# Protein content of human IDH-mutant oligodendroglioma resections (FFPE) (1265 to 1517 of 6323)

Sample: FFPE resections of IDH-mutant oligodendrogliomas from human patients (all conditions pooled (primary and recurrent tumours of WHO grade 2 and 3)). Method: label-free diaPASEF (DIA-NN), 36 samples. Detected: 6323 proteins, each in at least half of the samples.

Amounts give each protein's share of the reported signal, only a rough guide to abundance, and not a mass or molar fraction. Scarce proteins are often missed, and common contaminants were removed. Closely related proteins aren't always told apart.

rank	gene	protein id	description	share (%)	detected in
1265	MTX2	O75431	Metaxin-2	0.015	36/36
1266	GNB5	O14775	Guanine nucleotide-binding protein subunit beta-5	0.015	35/36
1267	ARF6	P62330	ADP-ribosylation factor 6	0.015	36/36
1268	SKP1	P63208	S-phase kinase-associated protein 1	0.015	36/36
1269	GFM1	Q96RP9	Elongation factor G, mitochondrial	0.015	36/36
1270	PTMS	P20962	Parathymosin	0.015	36/36
1271	MVP	Q14764	Major vault protein	0.015	36/36
1272	ACAT2	Q9BWD1	Acetyl-CoA acetyltransferase, cytosolic	0.015	36/36
1273	DCAF1	Q9Y4B6	DDB1- and CUL4-associated factor 1	0.015	35/36
1274	FAM98B	Q52LJ0	Protein FAM98B	0.015	36/36
1275	SLC25A6	P12236	ADP/ATP translocase 3	0.015	36/36
1276	SDR39U1	Q9NRG7	Epimerase family protein SDR39U1	0.015	36/36
1277	RPL10A	P62906	Large ribosomal subunit protein uL1	0.015	36/36
1278	HSPG2	P98160	Basement membrane-specific heparan sulfate proteoglycan core protein	0.015	36/36
1279	CORO7	P57737	Coronin-7	0.015	36/36
1280	NCALD	P61601	Neurocalcin-delta	0.015	36/36
1281	CDK5	Q00535	Cyclin-dependent kinase 5	0.015	36/36
1282	TIMM13	Q9Y5L4	Mitochondrial import inner membrane translocase subunit Tim13	0.015	36/36
1283	DPP10	Q8N608	Inactive dipeptidyl peptidase 10	0.015	36/36
1284	ACOT13	Q9NPJ3	Acyl-coenzyme A thioesterase 13	0.015	36/36
1285	GPS1	Q13098	COP9 signalosome complex subunit 1	0.015	36/36
1286	DNM1L	O00429	Dynamin-1-like protein	0.015	36/36
1287	CDC42EP4	Q9H3Q1	Cdc42 effector protein 4	0.015	36/36
1288	ACSL3	O95573	Fatty acid CoA ligase Acsl3	0.015	36/36
1289	SLIRP	Q9GZT3	SRA stem-loop-interacting RNA-binding protein, mitochondrial	0.014	36/36
1290	ASCC3	Q8N3C0	Activating signal cointegrator 1 complex subunit 3	0.014	36/36
1291	HPCAL1	P37235	Hippocalcin-like protein 1	0.014	32/36
1292	CPT1A	P50416	Carnitine O-palmitoyltransferase 1, liver isoform	0.014	36/36
1293	SEC14L2	O76054	SEC14-like protein 2	0.014	35/36
1294	GDAP1L1	Q96MZ0	Ganglioside-induced differentiation-associated protein 1-like 1	0.014	36/36
1295	DTNA	Q9Y4J8	Dystrobrevin alpha	0.014	36/36
1296	CNTNAP1	P78357	Contactin-associated protein 1	0.014	36/36
1297	HDHD5	Q9BXW7	Haloacid dehalogenase-like hydrolase domain-containing 5	0.014	36/36
1298	GHITM	Q9H3K2	Growth hormone-inducible transmembrane protein	0.014	36/36
1299	DPP7	Q9UHL4	Dipeptidyl peptidase 2	0.014	36/36
1300	CISD1	Q9NZ45	CDGSH iron-sulfur domain-containing protein 1	0.014	36/36
1301	CTNNB1	P35222	Catenin beta-1	0.014	36/36
1302	GAMT	Q14353	Guanidinoacetate N-methyltransferase	0.014	36/36
1303	PDP1	Q9P0J1	[Pyruvate dehydrogenase [acetyl-transferring]]-phosphatase 1, mitochondrial	0.014	36/36
1304	BUB3	O43684	Mitotic checkpoint protein BUB3	0.014	36/36
1305	PPP2R2A	P63151	Serine/threonine-protein phosphatase 2A 55 kDa regulatory subunit B alpha isoform	0.014	36/36
1306	ACOT1	Q86TX2	Acyl-coenzyme A thioesterase 1	0.014	36/36
1307	TOM1	O60784	Target of Myb1 membrane trafficking protein	0.014	36/36
1308	BCLAF1	Q9NYF8	Bcl-2-associated transcription factor 1	0.014	36/36
1309	SF3B1	O75533	Splicing factor 3B subunit 1	0.014	36/36
1310	HSDL1	Q3SXM5	Inactive hydroxysteroid dehydrogenase-like protein 1	0.014	36/36
1311	LGALS3BP	Q08380	Galectin-3-binding protein	0.014	36/36
1312	ATXN2L	Q8WWM7	Ataxin-2-like protein	0.014	36/36
1313	PTGR2	Q8N8N7	Prostaglandin reductase 2	0.014	36/36
1314	ENAH	Q8N8S7	Protein enabled homolog	0.014	36/36
1315	TMEM65	Q6PI78	Transmembrane protein 65	0.014	34/36
1316	ZC3HAV1	Q7Z2W4	Zinc finger CCCH-type antiviral protein 1	0.014	36/36
1317	SMAP1	Q8IYB5	Stromal membrane-associated protein 1	0.014	36/36
1318	FAM120A	Q9NZB2	Constitutive coactivator of PPAR-gamma-like protein 1	0.014	36/36
1319	TXNDC17	Q9BRA2	Thioredoxin domain-containing protein 17	0.014	36/36
1320	HINT1	P49773	Adenosine 5'-monophosphoramidase HINT1	0.014	36/36
1321	PEF1	Q9UBV8	Peflin	0.014	36/36
1322	RAB4A	P20338	Ras-related protein Rab-4A	0.014	36/36
1323	ACTA1	P68133	Actin, alpha skeletal muscle	0.014	35/36
1324	MYO18A	Q92614	Unconventional myosin-XVIIIa	0.014	36/36
1325	SPTBN2	O15020	Spectrin beta chain, non-erythrocytic 2	0.014	36/36
1326	ELOC	Q15369	Elongin-C	0.014	36/36
1327	LMAN2	Q12907	Vesicular integral-membrane protein VIP36	0.014	36/36
1328	ATCAY	Q86WG3	Caytaxin	0.014	36/36
1329	ROGDI	Q9GZN7	Protein rogdi homolog	0.014	36/36
1330	SARM1	Q6SZW1	NAD(+) hydrolase SARM1	0.014	36/36
1331	NEBL	O76041	Nebulette	0.014	36/36
1332	PKN1	Q16512	Serine/threonine-protein kinase N1	0.014	36/36
1333	MAPK3	P27361	Mitogen-activated protein kinase 3	0.014	36/36
1334	IGKV3-20	P01619	Immunoglobulin kappa variable 3-20	0.014	36/36
1335	CHDH	Q8NE62	Choline dehydrogenase, mitochondrial	0.014	36/36
1336	WASHC5	Q12768	WASH complex subunit 5	0.014	36/36
1337	CFH	P08603	Complement factor H	0.014	36/36
1338	UFC1	Q9Y3C8	Ubiquitin-fold modifier-conjugating enzyme 1	0.014	36/36
1339	NAPG	Q99747	Gamma-soluble NSF attachment protein	0.014	36/36
1340	MTPN	P58546	Myotrophin	0.014	36/36
1341	DUT	P33316	Deoxyuridine 5'-triphosphate nucleotidohydrolase, mitochondrial	0.014	36/36
1342	MT-ND4	P03905	NADH-ubiquinone oxidoreductase chain 4	0.014	36/36
1343	PMPCA	Q10713	Mitochondrial-processing peptidase subunit alpha	0.014	36/36
1344	SPCS2	Q15005	Signal peptidase complex subunit 2	0.014	36/36
1345	TIMM50	Q3ZCQ8	Mitochondrial import inner membrane translocase subunit TIM50	0.014	36/36
1346	WARS1	P23381	Tryptophan--tRNA ligase, cytoplasmic	0.014	36/36
1347	EPB42	P16452	Protein 4.2	0.014	36/36
1348	PICALM	Q13492	Phosphatidylinositol-binding clathrin assembly protein	0.014	36/36
1349	VPS33A	Q96AX1	Vacuolar protein sorting-associated protein 33A	0.014	36/36
1350	HLA-B	P01889	HLA class I histocompatibility antigen, B alpha chain	0.014	36/36
1351	LRRC59	Q96AG4	Leucine-rich repeat-containing protein 59	0.014	36/36
1352	DDX46	Q7L014	Probable ATP-dependent RNA helicase DDX46	0.014	36/36
1353	UGP2	Q16851	UTP--glucose-1-phosphate uridylyltransferase	0.014	36/36
1354	EEF1B2	P24534	Elongation factor 1-beta	0.014	36/36
1355	UCHL5	Q9Y5K5	Ubiquitin carboxyl-terminal hydrolase isozyme L5	0.014	36/36
1356	GLOD4	Q9HC38	Glyoxalase domain-containing protein 4	0.014	36/36
1357	VPS26A	O75436	Vacuolar protein sorting-associated protein 26A	0.014	36/36
1358	BPGM	P07738	Bisphosphoglycerate mutase	0.014	36/36
1359	ARHGEF7	Q14155	Rho guanine nucleotide exchange factor 7	0.014	36/36
1360	ARRB1	P49407	Beta-arrestin-1	0.014	36/36
1361	ACOT9	Q9Y305	Acyl-coenzyme A thioesterase 9, mitochondrial	0.014	36/36
1362	LCP1	P13796	Plastin-2	0.014	36/36
1363	API5	Q9BZZ5	Apoptosis inhibitor 5	0.014	36/36
1364	STAT1	P42224	Signal transducer and activator of transcription 1-alpha/beta	0.014	36/36
1365	OR4L1	Q8NH43	Olfactory receptor 4L1	0.014	35/36
1366	MAPRE2	Q15555	Microtubule-associated protein RP/EB family member 2	0.014	36/36
1367	CTNNBL1	Q8WYA6	Beta-catenin-like protein 1	0.014	36/36
1368	NAMPT	P43490	Nicotinamide phosphoribosyltransferase	0.014	36/36
1369	LNPK	Q9C0E8	Endoplasmic reticulum junction formation protein lunapark	0.014	36/36
1370	PPFIA3	O75145	Liprin-alpha-3	0.014	36/36
1371	LSM4	Q9Y4Z0	U6 snRNA-associated Sm-like protein LSm4	0.014	36/36
1372	RPL37A	P61513	Large ribosomal subunit protein eL43	0.014	36/36
1373	MRPS18B	Q9Y676	Small ribosomal subunit protein mS40	0.014	36/36
1374	DEK	P35659	Protein DEK	0.014	36/36
1375	TOMM22	Q9NS69	Mitochondrial import receptor subunit TOM22 homolog	0.014	36/36
1376	TMLHE	Q9NVH6	Trimethyllysine dioxygenase, mitochondrial	0.014	36/36
1377	CAPG	P40121	Macrophage-capping protein	0.014	36/36
1378	SERPINB1	P30740	Leukocyte elastase inhibitor	0.013	36/36
1379	CLIP2	Q9UDT6	CAP-Gly domain-containing linker protein 2	0.013	36/36
1380	ASAH1	Q13510	Acid ceramidase	0.013	36/36
1381	MAP2K4	P45985	Dual specificity mitogen-activated protein kinase kinase 4	0.013	36/36
1382	SNRNP200	O75643	U5 small nuclear ribonucleoprotein 200 kDa helicase	0.013	36/36
1383	NECAP1	Q8NC96	Adaptin ear-binding coat-associated protein 1	0.013	34/36
1384	CARS1	P49589	Cysteine--tRNA ligase, cytoplasmic	0.013	36/36
1385	TOP2B	Q02880	DNA topoisomerase 2-beta	0.013	36/36
1386	COMMD9	Q9P000	COMM domain-containing protein 9	0.013	36/36
1387	LTA4H	P09960	Leukotriene A-4 hydrolase	0.013	36/36
1388	EGLN1	Q9GZT9	Egl nine homolog 1	0.013	36/36
1389	AGK	Q53H12	Acylglycerol kinase, mitochondrial	0.013	36/36
1390	PSPH	P78330	Phosphoserine phosphatase	0.013	36/36
1391	MTSS2	Q765P7	Protein MTSS 2	0.013	36/36
1392	SNTB2	Q13425	Beta-2-syntrophin	0.013	36/36
1393	THBS1	P07996	Thrombospondin-1	0.013	35/36
1394	HSDL2	Q6YN16	Hydroxysteroid dehydrogenase-like protein 2	0.013	36/36
1395	STRAP	Q9Y3F4	Serine-threonine kinase receptor-associated protein	0.013	36/36
1396	VAPB	O95292	Vesicle-associated membrane protein-associated protein B/C	0.013	36/36
1397	PSPC1	Q8WXF1	Paraspeckle component 1	0.013	36/36
1398	RBM8A	Q9Y5S9	RNA-binding protein 8A	0.013	36/36
1399	AP1G1	O43747	AP-1 complex subunit gamma-1	0.013	36/36
1400	PURB	Q96QR8	Transcriptional regulator protein Pur-beta	0.013	36/36
1401	CALD1	Q05682	Caldesmon	0.013	36/36
1402	UGGT1	Q9NYU2	UDP-glucose:glycoprotein glucosyltransferase 1	0.013	36/36
1403	PHPT1	Q9NRX4	14 kDa phosphohistidine phosphatase	0.013	36/36
1404	ABCF1	Q8NE71	ATP-binding cassette sub-family F member 1	0.013	36/36
1405	COPS5	Q92905	COP9 signalosome complex subunit 5	0.013	36/36
1406	FAF2	Q96CS3	FAS-associated factor 2	0.013	36/36
1407	SOX2	P48431	Transcription factor SOX-2	0.013	34/36
1408	PDCD4	Q53EL6	Programmed cell death protein 4	0.013	36/36
1409	GPRC5B	Q9NZH0	G-protein coupled receptor family C group 5 member B	0.013	35/36
1410	CDS2	O95674	Phosphatidate cytidylyltransferase 2	0.013	36/36
1411	SLC25A22	Q9H936	Mitochondrial glutamate carrier 1	0.013	36/36
1412	IGHV3-23	P01764	Immunoglobulin heavy variable 3-23	0.013	33/36
1413	ZYX	Q15942	Zyxin	0.013	36/36
1414	SSR4	P51571	Translocon-associated protein subunit delta	0.013	36/36
1415	RCC1	P18754	Regulator of chromosome condensation	0.013	36/36
1416	MINPP1	Q9UNW1	Multiple inositol polyphosphate phosphatase 1	0.013	36/36
1417	GAA	P10253	Lysosomal alpha-glucosidase	0.013	36/36
1418	TRIM25	Q14258	E3 ubiquitin/ISG15 ligase TRIM25	0.013	36/36
1419	ACTN2	P35609	Alpha-actinin-2	0.013	36/36
1420	RPL9	P32969	Large ribosomal subunit protein uL6	0.013	36/36
1421	ITIH2	P19823	Inter-alpha-trypsin inhibitor heavy chain H2	0.013	36/36
1422	DYNLRB1	Q9NP97	Dynein light chain roadblock-type 1	0.013	36/36
1423	NOVA2	Q9UNW9	RNA-binding protein Nova-2	0.013	36/36
1424	C8B	P07358	Complement component C8 beta chain	0.013	36/36
1425	FKBP3	Q00688	Peptidyl-prolyl cis-trans isomerase FKBP3	0.013	36/36
1426	STK39	Q9UEW8	STE20/SPS1-related proline-alanine-rich protein kinase	0.013	35/36
1427	SEZ6L2	Q6UXD5	Seizure 6-like protein 2	0.013	33/36
1428	SMARCA5	O60264	SWI/SNF-related matrix-associated actin-dependent regulator of chromatin subfamily A member 5	0.013	36/36
1429	AP3B2	Q13367	AP-3 complex subunit beta-2	0.013	36/36
1430	PTK2	Q05397	Focal adhesion kinase 1	0.013	36/36
1431	CST3	P01034	Cystatin-C	0.013	36/36
1432	NFIB	O00712	Nuclear factor 1 B-type	0.013	34/36
1433	MMAB	Q96EY8	Corrinoid adenosyltransferase MMAB	0.013	36/36
1434	PCSK1N	Q9UHG2	ProSAAS	0.013	36/36
1435	DPP3	Q9NY33	Dipeptidyl peptidase 3	0.013	36/36
1436	SEMA7A	O75326	Semaphorin-7A	0.013	35/36
1437	CAPZA1	P52907	F-actin-capping protein subunit alpha-1	0.013	36/36
1438	BCR	P11274	Breakpoint cluster region protein	0.013	36/36
1439	TJP1	Q07157	Tight junction protein 1	0.013	36/36
1440	COL18A1	P39060	Collagen alpha-1(XVIII) chain	0.013	36/36
1441	S100A11	P31949	Protein S100-A11	0.013	36/36
1442	RHOA	P61586	Transforming protein RhoA	0.013	36/36
1443	ATG7	O95352	Ubiquitin-like modifier-activating enzyme ATG7	0.013	36/36
1444	APCS	P02743	Serum amyloid P-component	0.013	36/36
1445	CHMP2A	O43633	Charged multivesicular body protein 2a	0.013	36/36
1446	PABPN1	Q86U42	Polyadenylate-binding protein 2	0.013	36/36
1447	UFD1	Q92890	Ubiquitin recognition factor in ER-associated degradation protein 1	0.013	36/36
1448	MAVS	Q7Z434	Mitochondrial antiviral-signaling protein	0.013	36/36
1449	RIF1	Q5UIP0	Telomere-associated protein RIF1	0.013	33/36
1450	CLNS1A	P54105	Methylosome subunit pICln	0.013	36/36
1451	SMC1A	Q14683	Structural maintenance of chromosomes protein 1A	0.013	36/36
1452	SMOC1	Q9H4F8	SPARC-related modular calcium-binding protein 1	0.013	36/36
1453	DIP2B	Q9P265	Disco-interacting protein 2 homolog B	0.013	36/36
1454	GPX4	P36969	Phospholipid hydroperoxide glutathione peroxidase GPX4	0.013	36/36
1455	ACTR1B	P42025	Beta-centractin	0.013	36/36
1456	KARS1	Q15046	Lysine--tRNA ligase	0.013	36/36
1457	COMT	P21964	Catechol O-methyltransferase	0.013	36/36
1458	DDX19A	Q9NUU7	ATP-dependent RNA helicase DDX19A	0.013	36/36
1459	ENDOD1	O94919	Endonuclease domain-containing 1 protein	0.013	36/36
1460	RAP1GDS1	P52306	Rap1 GTPase-GDP dissociation stimulator 1	0.013	36/36
1461	AIFM1	O95831	Apoptosis-inducing factor 1, mitochondrial	0.013	36/36
1462	IPO7	O95373	Importin-7	0.013	36/36
1463	RPS6	P62753	Small ribosomal subunit protein eS6	0.013	36/36
1464	RAB35	Q15286	Ras-related protein Rab-35	0.013	36/36
1465	ACAD8	Q9UKU7	Isobutyryl-CoA dehydrogenase, mitochondrial	0.013	36/36
1466	STUB1	Q9UNE7	E3 ubiquitin-protein ligase CHIP	0.013	36/36
1467	CSE1L	P55060	Exportin-2	0.013	36/36
1468	TNPO3	Q9Y5L0	Transportin-3	0.013	36/36
1469	ACTBL2	Q562R1	Beta-actin-like protein 2	0.013	36/36
1470	IGKV3D-11/IGKV3-11	A0A0A0MRZ8	Immunoglobulin kappa variable 3D-11	0.013	34/36
1471	SBDS	Q9Y3A5	Ribosome maturation protein SBDS	0.013	36/36
1472	KGD4	P82909	Alpha-ketoglutarate dehydrogenase component 4	0.013	36/36
1473	IVD	P26440	Isovaleryl-CoA dehydrogenase, mitochondrial	0.013	36/36
1474	COX5A	P20674	Cytochrome c oxidase subunit 5A, mitochondrial	0.013	36/36
1475	POLDIP3	Q9BY77	Polymerase delta-interacting protein 3	0.013	36/36
1476	ALDH3A2	P51648	Aldehyde dehydrogenase family 3 member A2	0.013	36/36
1477	MFN2	O95140	Mitofusin-2	0.013	36/36
1478	SCRIB	Q14160	Protein scribble homolog	0.013	36/36
1479	SAFB	Q15424	Scaffold attachment factor B1	0.013	36/36
1480	SDCBP	O00560	Syntenin-1	0.013	36/36
1481	UBQLN4	Q9NRR5	Ubiquilin-4	0.013	35/36
1482	PFAS	O15067	Phosphoribosylformylglycinamidine synthase	0.013	36/36
1483	TAGLN	Q01995	Transgelin	0.013	36/36
1484	ALDH18A1	P54886	Delta-1-pyrroline-5-carboxylate synthase	0.013	36/36
1485	BAX	Q07812	Apoptosis regulator BAX	0.013	36/36
1486	LMAN1	P49257	Protein ERGIC-53	0.013	35/36
1487	APPL1	Q9UKG1	DCC-interacting protein 13-alpha	0.013	36/36
1488	FLNB	O75369	Filamin-B	0.013	36/36
1489	SAP18	O00422	Histone deacetylase complex subunit SAP18	0.013	36/36
1490	DHX30	Q7L2E3	ATP-dependent RNA helicase DHX30	0.013	36/36
1491	NANS	Q9NR45	N-acetylneuraminate-9-phosphate synthase	0.013	36/36
1492	TLN2	Q9Y4G6	Talin-2	0.013	36/36
1493	SCD5	Q86SK9	Stearoyl-CoA desaturase 5	0.013	36/36
1494	SNX5	Q9Y5X3	Sorting nexin-5	0.013	36/36
1495	CLPB	Q9H078	Mitochondrial disaggregase	0.013	36/36
1496	PDPR	Q8NCN5	Pyruvate dehydrogenase phosphatase regulatory subunit, mitochondrial	0.012	36/36
1497	CHMP1B	Q7LBR1	Charged multivesicular body protein 1b	0.012	36/36
1498	COA3	Q9Y2R0	Cytochrome c oxidase assembly factor 3 homolog, mitochondrial	0.012	36/36
1499	AGFG1	P52594	Arf-GAP domain and FG repeat-containing protein 1	0.012	36/36
1500	OAT	P04181	Ornithine aminotransferase, mitochondrial	0.012	36/36
1501	EIF3L	Q9Y262	Eukaryotic translation initiation factor 3 subunit L	0.012	36/36
1502	ATP6V1G1	O75348	V-type proton ATPase subunit G 1	0.012	36/36
1503	HEBP1	Q9NRV9	Heme-binding protein 1	0.012	36/36
1504	SRP9	P49458	Signal recognition particle 9 kDa protein	0.012	36/36
1505	CHD4	Q14839	Chromodomain-helicase-DNA-binding protein 4	0.012	36/36
1506	PNN	Q9H307	Pinin	0.012	36/36
1507	ELMO2	Q96JJ3	Engulfment and cell motility protein 2	0.012	36/36
1508	TINAGL1	Q9GZM7	Tubulointerstitial nephritis antigen-like	0.012	36/36
1509	AGPAT1	Q99943	1-acyl-sn-glycerol-3-phosphate acyltransferase alpha	0.012	36/36
1510	MACF1	Q9UPN3	Microtubule-actin cross-linking factor 1, isoforms 1/2/3/4/5	0.012	36/36
1511	DPP6	P42658	A-type potassium channel modulatory protein DPP6	0.012	35/36
1512	FUBP1	Q96AE4	Far upstream element-binding protein 1	0.012	36/36
1513	PNPLA2	Q96AD5	Patatin-like phospholipase domain-containing protein 2	0.012	28/36
1514	EMC3	Q9P0I2	ER membrane protein complex subunit 3	0.012	36/36
1515	RBM4	Q9BWF3	RNA-binding protein 4	0.012	36/36
1516	PLXNB2	O15031	Plexin-B2	0.012	36/36
1517	PSMB9	P28065	Proteasome subunit beta type-9	0.012	36/36